# SM 38:1

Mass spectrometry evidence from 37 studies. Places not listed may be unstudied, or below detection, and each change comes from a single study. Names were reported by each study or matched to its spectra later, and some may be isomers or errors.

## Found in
* blood plasma (Homo sapiens); 10 studies
* blood serum (Homo sapiens); 4 studies
* blood plasma (Mus musculus); 4 studies
* retina (Mus musculus); 3 studies
* sciatic nerve (Mus musculus); 3 studies
* Huh-7 Lok cells (Homo sapiens); 2 studies
* kidney (Mus musculus); 2 studies
* eggs (Aedes albopictus); 1 study
* blood plasma (Canis lupus familiaris); 1 study
* Huh7 cells (Homo sapiens); 1 study
* subcutaneous adipose tissue (Homo sapiens); 1 study
* pancreatic cyst fluid (Homo sapiens); 1 study
* skeletal muscle (Homo sapiens); 1 study
* muscle (Homo sapiens); 1 study
* prostate (Homo sapiens); 1 study
* umbilical cord blood plasma (Homo sapiens); 1 study
* cord blood plasma (Homo sapiens); 1 study
* adipose stem cells (Homo sapiens); 1 study
* Hep3B cells (Homo sapiens); 1 study
* dorsal root ganglion (Mus musculus); 1 study
* macrophages (Mus musculus); 1 study
* skeletal muscle (Mus musculus); 1 study
* lung airways (Mus musculus); 1 study
* liver (Mus musculus); 1 study
* paw skin (Mus musculus); 1 study
* choroid/RPE (Mus musculus); 1 study
* blood plasma (Rattus norvegicus); 1 study
* supraspinatus muscle (Rattus norvegicus); 1 study
* colon (Rattus norvegicus); 1 study
* intestinal neoplasm (Rattus norvegicus); 1 study

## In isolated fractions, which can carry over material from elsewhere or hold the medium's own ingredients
* blood plasma, lipoprotein fractions (Mus musculus); 1 study

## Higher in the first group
* high-fat diet vs control diet, at 16 weeks, in blood plasma of male C57BL/6 mice: 3.9× (n=10)
* high-fat diet vs control diet, at 24 weeks, in blood plasma of male C57BL/6 mice: 2.7× (n=8)
* high fat diet vs low fat diet, both with vehicle, in liver of adult male C57BL/6J mice: 1.7× (n=12)

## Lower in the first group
* diet reversal to 10% fat vs continued high-fat diet, at 24 weeks, in blood plasma of male C57BL/6 mice: 2.4× (n=8)
* diet reversal to 10% fat vs continued high-fat diet, both with streptozotocin, at 24 weeks, in blood plasma of male C57BL/6 mice: 3.2× (n=9)